== ZNF367 Zinc finger protein 367 in Homo sapiens ==

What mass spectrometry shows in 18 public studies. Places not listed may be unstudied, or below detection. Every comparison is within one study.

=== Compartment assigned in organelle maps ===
- nucleus	NCI-H2009 cells, NCI-H727 cells
- nucleus, including speckles	MCF7 cells

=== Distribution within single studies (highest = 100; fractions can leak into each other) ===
- endometrium cancer cell lines 100, prostate cancer cell lines 75, autonomic ganglia cancer cell lines 60, central nervous system cancer cell lines 46, down to thyroid cancer cells 20
- MHH-CALL-3 cells 100, COG-LL-319h cells 61, COG-LL-402h cells 60, P30-OHKUBO cells 58, down to MN-60 cells 23

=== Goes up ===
- human HEK293T cells | miR-34a vs negative control siRNA | 1.5× (n=5)
- human HEK293T cells | abasic-modified miR-34a vs negative control siRNA | 1.4× (n=5)
- human HEK293T cells | MG132 vs DMSO in cysteine-free medium | quantified only in MG132 cys-free (n=4)
- human HT29 colorectal cancer cells | PHD2 and GSTP1 double knockout vs control | 3× (n=3)
- human Huh7 hepatoma cells | 10 mM FAC with copper vs 10 mM FAC alone | 1.6× (n=4)

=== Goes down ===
- concentrated conditioned medium of human bone marrow-derived multipotent stromal cells cultured in serum-free medium | CHIR99021 vs untreated | 1.9× (n=4)
- human HCT116 cells with auxin-inducible degron-tagged UPF1 | auxin-induced UPF1 depletion (18 h) vs DMSO | 1.7× (n=5)
- human HCT116 cells with auxin-inducible degron-tagged UPF1 | auxin-induced UPF1 depletion (24 h) vs DMSO | 2.7× (n=4)
- human KASUMI-10 acute lymphoblastic leukemia cells | triciribine (24 h) vs DMSO (24 h) | 1.4× (n=4)
- human MM.1S multiple myeloma cells | palbociclib (24 h) vs DMSO | 2.5× (n=2)
- human MM.1S multiple myeloma cells | YKL-06-102 (24 h) vs DMSO | 2.5× (n=2)
- human NCI-H1944 lung adenocarcinoma cells | IFN-γ (48 h) vs no IFN-γ, both with PTP4A1 siRNA | 1.9× (n=3)

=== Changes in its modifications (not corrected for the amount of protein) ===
- S123 phosphorylation (Q7RTV3): human A549 cells | HBSS starvation (1 h) vs fed DMEM | 1.7× lower (n=6)
- S26 phosphorylation (Q7RTV3): human BL-2 Burkitt lymphoma cells | 30 min anti-IgM stimulation vs unstimulated, both with DMSO solvent | 1.6× lower (n=2)
- S310 phosphorylation (Q7RTV3): human NCI-H358 lung cancer cells | MRTX1257 (24 h) vs DMSO | 1.6× lower (n=4)
- S310 phosphorylation (Q7RTV3): human NCI-H358 lung cancer cells | MRTX1257 (72 h) vs DMSO | 1.7× higher (n=4)
- S310 phosphorylation (Q7RTV3): human MDA-MB-231 breast cancer cells | PPP1R9B knockout vs parental cells | 3.1× higher (n=3)
- S310 phosphorylation (Q7RTV3): human MIA PaCa-2 pancreatic cancer cells | MRTX1257 (24 h) vs DMSO | 1.4× lower (n=4)
- S310 phosphorylation (Q7RTV3): human retinal pigment epithelial cells | okadaic acid vs untreated | 1.4× lower (n=3)
- Y307 phosphorylation (Q7RTV3): human RPE-1 retinal pigment epithelial cells | DYRK1A(WT)-SFB overexpression vs parental | 3.2× lower (n=4)
- Y307 phosphorylation (Q7RTV3): human RPE-1 retinal pigment epithelial cells | kinase-dead DYRK1A(K188R)-SFB vs wild-type DYRK1A-SFB overexpression | 2.7× higher (n=4)